# VAMP (vesicle-associated membrane protein)-associated protein B and C (vapb), Danio rerio [Q6P2B0]

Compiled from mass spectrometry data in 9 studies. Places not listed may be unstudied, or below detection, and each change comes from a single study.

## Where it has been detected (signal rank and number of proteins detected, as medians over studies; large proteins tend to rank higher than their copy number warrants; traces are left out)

- embryo; rank 520 of 3800 (1 study)
- ventricle; rank 650 of 5000 (1 study)
- larval trunk; rank 710 of 5700 (1 study)
- atrium; rank 690 of 5300 (1 study)
- telencephalon; rank 300 of 700 (1 study)
- medulla oblongata; rank 280 of 580 (1 study)
- sperm; rank 870 of 4700 (1 study)
- eye; rank 710 of 2700 (1 study)
- liver; rank 1200 of 5200 (1 study)
- PAC2 cells; rank 1400 of 6400 (1 study)
- tectum and habenula; rank 470 of 720 (1 study)
- larva; rank 790 of 1300 (1 study)

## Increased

- day 28 (late stationary phase) vs day 4 (early exponential phase) [zebrafish PAC2 embryonic cell line cultured cells]: 1.6x (n=3)
- day 18 (early stationary phase) vs day 7 (mid-exponential phase) [zebrafish PAC2 embryonic cell line cultured cells]: 1.5x (n=3)